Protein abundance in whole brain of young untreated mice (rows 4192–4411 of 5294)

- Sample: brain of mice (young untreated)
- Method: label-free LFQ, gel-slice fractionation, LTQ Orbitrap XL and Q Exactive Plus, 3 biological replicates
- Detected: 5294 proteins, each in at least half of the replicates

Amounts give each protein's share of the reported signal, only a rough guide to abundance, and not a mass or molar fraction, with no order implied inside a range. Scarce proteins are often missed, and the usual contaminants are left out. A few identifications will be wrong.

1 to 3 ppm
A0A0J9YV32; Abca5 (Cholesterol transporter ABCA5) [Q8K448]; Ablim2 (Actin-binding LIM protein 2) [Q8BL65]; Acox3 (Peroxisomal acyl-coenzyme A oxidase 3) [Q9EPL9]; Amt (Aminomethyltransferase, mitochondrial) [Q8CFA2]; Ankle2 (Ankyrin repeat and LEM domain-containing protein 2) [Q6P1H6]; Ankrd13a (Ankyrin repeat domain-containing protein 13A) [Q80UP5]; Arfgap3 (ADP-ribosylation factor GTPase-activating protein 3) [Q9D8S3]; Armh3 (Armadillo-like helical domain-containing protein 3) [Q6PD19]; Arpp21 (cAMP-regulated phosphoprotein 21) [Q9DCB4]; Atg2a (Autophagy-related protein 2 homolog A) [Q6P4T0]; Atxn1 (Ataxin-1) [P54254]; Bckdk (Branched-chain alpha-ketoacid dehydrogenase kinase) [O55028]; Bltp3a (Bridge-like lipid transfer protein family member 3A) [B2KF50]; Bod1 (Biorientation of chromosomes in cell division protein 1) [Q5SQY2]; C4b (Complement C4-B) [P01029]; Cacna1c (Voltage-dependent L-type calcium channel subunit alpha-1C) [Q01815]; Calu (Calumenin) [O35887]; Carmil3 (Capping protein, Arp2/3 and myosin-I linker protein 3) [Q3UFQ8]; Cbr2 (Carbonyl reductase [NADPH] 2) [P08074]; Ccdc28a (Coiled-coil domain containing 28A) [Q8CEI3]; Cd2ap (CD2-associated protein) [Q9JLQ0]; Cdh8 (Cadherin-8) [P97291]; Cep97 (Centrosomal protein of 97 kDa) [Q9CZ62].
Chrm3 (Muscarinic acetylcholine receptor M3) [Q9ERZ3]; Clic6 (Chloride intracellular channel protein 6) [Q8BHB9]; Cmip (C-Maf-inducing protein) [Q9D486]; Cnnm3 (Metal transporter CNNM3) [Q32NY4]; Cnot10 (CCR4-NOT transcription complex subunit 10) [Q8BH15]; Cnot3 (CCR4-NOT transcription complex subunit 3) [Q8K0V4]; Cnst (Consortin) [Q8CBC4]; Cntrl (Centriolin) [A2AL36]; Coq4 (Ubiquinone biosynthesis protein COQ4 homolog, mitochondrial) [Q8BGB8]; Ctsl (Procathepsin L) [P06797]; Cutc (Copper homeostasis protein cutC homolog) [Q9D8X1]; Cyp51a1 (Lanosterol 14-alpha demethylase) [Q8K0C4]; Daglb (Diacylglycerol lipase-beta) [Q91WC9]; Dcc (Netrin receptor DCC) [P70211]; Dennd10 (DENN domain-containing protein 10) [Q9D8N2]; Derl1 (Derlin-1) [Q99J56]; Dhrs7b (Dehydrogenase/reductase SDR family member 7B) [Q99J47]; Disp2 (Protein dispatched homolog 2) [Q8CIP5]; Dop1b (Protein DOP1B) [Q3UHQ6]; Dynlt1 (Dynein light chain Tctex-type 1) [P51807]; Dzip3 (E3 ubiquitin-protein ligase DZIP3) [Q7TPV2]; Eefsec (Selenocysteine-specific elongation factor) [Q9JHW4]; Eif5a2 (Eukaryotic translation initiation factor 5A-2) [Q8BGY2]; Elavl2 (ELAV-like protein 2) [Q60899].
Emc3 (ER membrane protein complex subunit 3) [Q99KI3]; Entpd3 (Ectonucleoside triphosphate diphosphohydrolase 3) [Q8BFW6]; Erbin (Erbin) [Q80TH2]; Fam107a (Actin-associated protein FAM107A) [Q78TU8]; Fam151b (Protein FAM151B) [D3YUE4]; Fermt3 (Fermitin family homolog 3) [Q8K1B8]; Fkbp5 (Peptidyl-prolyl cis-trans isomerase FKBP5) [Q64378]; Fmr1 (Fragile X messenger ribonucleoprotein 1) [P35922]; Fntb (Protein farnesyltransferase subunit beta) [Q8K2I1]; Frmd4a (FERM domain-containing protein 4A) [Q8BIE6]; Gabra5 (Gamma-aminobutyric acid receptor subunit alpha-5) [Q8BHJ7]; Gabrb1 (Gamma-aminobutyric acid receptor subunit beta-1) [P50571]; Gadd45gip1 (Large ribosomal subunit protein mL64) [Q9CR59]; Get1 (Guided entry of tail-anchored proteins factor 1) [Q8K0D7]; Gfra2 (GDNF family receptor alpha-2) [O08842]; Glrx2 (Glutaredoxin-2, mitochondrial) [Q923X4]; Gria4 (Glutamate receptor 4) [Q9Z2W8]; Gtf2f2 (General transcription factor IIF subunit 2) [Q8R0A0]; H3-3a/H3c2/H3c1/… (Histone H3.3) [P84244]; Herc2 (E3 ubiquitin-protein ligase HERC2) [Q4U2R1]; Hp (Haptoglobin) [Q61646]; Htra1 (Serine protease HTRA1) [Q9R118]; Ighg2b (Immunoglobulin heavy constant gamma 2B) [P01867]; Insr (Insulin receptor) [P15208].
Ip6k1 (Inositol hexakisphosphate kinase 1) [Q6PD10]; Itfg2 (KICSTOR complex protein ITFG2) [Q91WI7]; Itgb5 (Integrin beta-5) [O70309]; Jagn1 (Protein jagunal homolog 1) [Q5XKN4]; Kcnb1 (Potassium voltage-gated channel subfamily B member 1) [Q03717]; Kcnd3 (A-type voltage-gated potassium channel KCND3) [Q9Z0V1]; Kcnt1 (Potassium channel subfamily T member 1) [Q6ZPR4]; Lamb2 (Laminin subunit beta-2) [Q61292]; Letmd1 (LETM1 domain-containing protein 1) [Q924L1]; Lsm1 (U6 snRNA-associated Sm-like protein LSm1) [Q8VC85]; Luc7l3 (Luc7-like protein 3) [Q5SUF2]; Maea (E3 ubiquitin-protein transferase MAEA) [Q4VC33]; Man2a2 (Alpha-mannosidase 2x) [Q8BRK9]; Map3k10 (Mitogen-activated protein kinase kinase kinase 10) [Q66L42]; Mapk14 (Mitogen-activated protein kinase 14) [P47811]; Matk (Megakaryocyte-associated tyrosine-protein kinase) [P41242]; Mib2 (E3 ubiquitin-protein ligase MIB2) [Q8R516]; Micu3 (Calcium uptake protein 3, mitochondrial) [Q9CTY5]; Mrpl1 (Large ribosomal subunit protein uL1m) [Q99N96]; Mrpl18 (Large ribosomal subunit protein uL18m) [Q9CQL5]; Mrpl24 (Large ribosomal subunit protein uL24m) [Q9CQ06]; Mrpl37 (Large ribosomal subunit protein mL37) [Q921S7]; Mrpl44 (Large ribosomal subunit protein mL44) [Q9CY73]; Mrpl55 (Large ribosomal subunit protein mL55) [Q9CZ83].
Mrps2 (Small ribosomal subunit protein uS2m) [Q924T2]; Mrps5 (Small ribosomal subunit protein uS5m) [Q99N87]; Mtx3 (Metaxin) [D3YTP3]; Mvp (Major vault protein) [Q9EQK5]; Myorg (Myogenesis-regulating glycosidase) [Q69ZQ1]; Naa20 (N-alpha-acetyltransferase 20) [P61600]; Nat14 (Probable N-acetyltransferase 14) [Q8BVG8]; Ncbp2 (Nuclear cap-binding protein subunit 2) [Q9CQ49]; Nck2 (Cytoplasmic protein NCK2) [O55033]; Ncoa1 (Nuclear receptor coactivator 1) [P70365]; Ndufaf1 (Complex I intermediate-associated protein 30, mitochondrial) [Q9CWX2]; Nherf2 (Na(+)/H(+) exchange regulatory cofactor NHE-RF2) [Q9JHL1]; Npc1 (NPC intracellular cholesterol transporter 1) [O35604]; Nub1 (NEDD8 ultimate buster 1) [P54729]; Nup98 (Nuclear pore complex protein Nup98-Nup96) [Q6PFD9]; Otud4 (OTU domain-containing protein 4) [B2RRE7]; P0C913 (Overexpressed in colon carcinoma 1 protein homolog); Pabpn1 (Polyadenylate-binding protein 2) [Q8CCS6]; Palmd (Palmdelphin) [Q9JHU2]; Parva (Alpha-parvin) [Q9EPC1]; Pcdh19 (Protocadherin-19) [Q80TF3]; Pcyt1b (Choline-phosphate cytidylyltransferase B) [Q811Q9]; Pde4dip (Myomegalin) [Q80YT7]; Pdp2 ([Pyruvate dehydrogenase [acetyl-transferring]]-phosphatase 2, mitochondrial) [Q504M2].
Pex6 (Peroxisomal ATPase PEX6) [Q99LC9]; Phaf1 (Phagosome assembly factor 1) [Q922R1]; Phf5a (PHD finger-like domain-containing protein 5A) [P83870]; Pisd (Phosphatidylserine decarboxylase proenzyme, mitochondrial) [Q8BSF4]; Pla2g7 (Platelet-activating factor acetylhydrolase) [Q60963]; Plekha5 (Pleckstrin homology domain containing, family A member 5) [E9Q6H8]; Plpp6 (Polyisoprenoid diphosphate/phosphate phosphohydrolase PLPP6) [Q9D4F2]; Pnck (Calcium/calmodulin-dependent protein kinase type 1B) [Q9QYK9]; Poldip2 (Polymerase delta-interacting protein 2) [Q91VA6]; Poldip3 (Polymerase delta-interacting protein 3) [Q8BG81]; Polr2h (DNA-directed RNA polymerases I, II, and III subunit RPABC3) [Q923G2]; Ppp1r3g (Protein phosphatase 1 regulatory subunit 3G) [Q9CW07]; Prkci (Protein kinase C iota type) [Q62074]; Prkra (Interferon-inducible double-stranded RNA-dependent protein kinase activator A) [Q9WTX2]; Psmg2 (Proteasome assembly chaperone 2) [Q9EST4]; Ptdss1 (Phosphatidylserine synthase 1) [Q99LH2]; Ptdss2 (Phosphatidylserine synthase 2) [Q9Z1X2]; Q9CRC3 (UPF0235 protein C15orf40 homolog); Q9D7E4 (UPF0449 protein C19orf25 homolog); Rabac1 (Prenylated Rab acceptor protein 1) [Q9Z0S9]; Rabep2 (Rab GTPase-binding effector protein 2) [Q91WG2]; Rad23a (UV excision repair protein RAD23 homolog A) [P54726]; Rasgrp1 (RAS guanyl-releasing protein 1) [Q9Z1S3]; Rbm8a (RNA-binding protein 8A) [Q9CWZ3].
Rcn1 (Reticulocalbin-1) [Q05186]; Rilpl1 (RILP-like protein 1) [Q9JJC6]; Rims2 (Regulating synaptic membrane exocytosis protein 2) [Q9EQZ7]; Rpgr (X-linked retinitis pigmentosa GTPase regulator) [Q9R0X5]; Rpl30 (Large ribosomal subunit protein eL30) [P62889]; Rprd2 (Regulation of nuclear pre-mRNA domain-containing protein 2) [Q6NXI6]; Rps27l (Small ribosomal subunit protein eS27-like) [Q6ZWY3]; S100a10 (Protein S100-A10) [P08207]; S100a9 (Protein S100-A9) [P31725]; Saa1 (Serum amyloid A-1 protein) [P05366]; Sart1 (U4/U6.U5 tri-snRNP-associated protein 1) [Q9Z315]; Scly (Selenocysteine lyase) [Q9JLI6]; Scn8a (Sodium channel protein type 8 subunit alpha) [Q9WTU3]; Sco1 (Protein SCO1 homolog, mitochondrial) [Q5SUC9]; Scpep1 (Retinoid-inducible serine carboxypeptidase) [Q920A5]; Sdf2l1 (Stromal cell-derived factor 2-like protein 1) [Q9ESP1]; Sdhaf2 (Succinate dehydrogenase assembly factor 2, mitochondrial) [Q8C6I2]; Sec61g (Protein transport protein Sec61 subunit gamma) [P60060]; Selenoi (Ethanolaminephosphotransferase 1) [Q80TA1]; Sema4f (Semaphorin-4F) [Q9Z123]; Sephs1 (Selenide, water dikinase 1) [Q8BH69]; Shtn1 (Shootin-1) [Q8K2Q9]; Slc29a2 (Equilibrative nucleoside transporter 2) [Q61672]; Slc30a1 (Proton-coupled zinc antiporter SLC30A1) [Q60738].
Slc7a10 (Asc-type amino acid transporter 1) [P63115]; Smad4 (Mothers against decapentaplegic homolog 4) [P97471]; Smap (Small acidic protein) [Q9R0P4]; Smg7 (Nonsense-mediated mRNA decay factor SMG7) [Q5RJH6]; Smim18 (Small integral membrane protein 18) [J3QNP2]; Smpd2 (Sphingomyelin phosphodiesterase 2) [O70572]; Snx17 (Sorting nexin-17) [Q8BVL3]; Snx32 (Sorting nexin-32) [Q80ZJ7]; Snx7 (Sorting nexin-7) [Q9CY18]; Sod3 (Extracellular superoxide dismutase [Cu-Zn]) [O09164]; Sowaha (Ankyrin repeat domain-containing protein SOWAHA) [Q8BLS7]; Spcs3 (Signal peptidase complex subunit 3) [Q9D365]; Spire1 (Protein spire homolog 1) [Q52KF3]; Spock1 (Testican-1) [Q62288]; Srp9 (Signal recognition particle 9 kDa protein) [P49962]; Srpra (Signal recognition particle receptor subunit alpha) [Q9DBG7]; Srsf11 (Serine and arginine-rich splicing factor 11) [E9Q6E5]; Stam2 (Signal transducing adapter molecule 2) [O88811]; Stk10 (Serine/threonine-protein kinase 10) [O55098]; Stk25 (Serine/threonine-protein kinase 25) [Q9Z2W1]; Strip2 (Striatin-interacting proteins 2) [Q8C9H6]; Stx2 (Syntaxin-2) [Q00262]; Szrd1 (SUZ RNA-binding domain-containing) [Q6NXN1]; Tbr1 (T-box brain protein 1) [Q64336].
Tenm3 (Teneurin-3) [Q9WTS6]; Tle5 (TLE family member 5) [P63002]; Tmem245 (Transmembrane protein 245) [B1AZA5]; Tmem94 (Transmembrane protein 94) [Q7TSH8]; Tmem9b (Transmembrane protein 9B) [Q9JJR8]; Tmsb15l (Thymosin beta 15b like) [Q8C0W0]; Tmub1 (Transmembrane and ubiquitin-like domain-containing protein 1) [Q9JMG3]; Tns3 (Tensin-3) [Q5SSZ5]; Tp53bp1 (TP53-binding protein 1) [P70399]; Tprkb (EKC/KEOPS complex subunit Tprkb) [Q8QZZ7]; Trim33 (E3 ubiquitin-protein ligase TRIM33) [Q99PP7]; Tspyl4 (Testis-specific Y-encoded-like protein 4) [Q8VD63]; Ttc19 (Tetratricopeptide repeat protein 19, mitochondrial) [Q8CC21]; Ttc3 (E3 ubiquitin-protein ligase TTC3) [O88196]; Tubgcp4 (Gamma-tubulin complex component 4) [Q9D4F8]; Ubap2 (Ubiquitin-associated protein 2) [Q91VX2]; Ube2a (Ubiquitin-conjugating enzyme E2 A) [Q9Z255]; Usp13 (Ubiquitin carboxyl-terminal hydrolase 13) [Q5BKP2]; Vasp (Vasodilator-stimulated phosphoprotein) [P70460]; Vim (Vimentin) [P20152]; Vps37b (Vacuolar protein sorting-associated protein 37B) [Q8R0J7]; Vps37c (Vacuolar protein sorting-associated protein 37C) [Q8R105]; Vwa5b1 (von Willebrand factor A domain-containing protein 5B1) [A9Z1V5]; Wdr45 (WD repeat domain phosphoinositide-interacting protein 4) [Q91VM3].
Xpnpep3 (Xaa-Pro aminopeptidase 3) [B7ZMP1]; Yjefn3 (YjeF N-terminal domain-containing protein 3) [F6W8I0]; Zfr2 (Zinc finger RNA binding protein 2) [E9Q5M4]; Zfyve9 (Zinc finger FYVE domain-containing protein) [A2A8R0].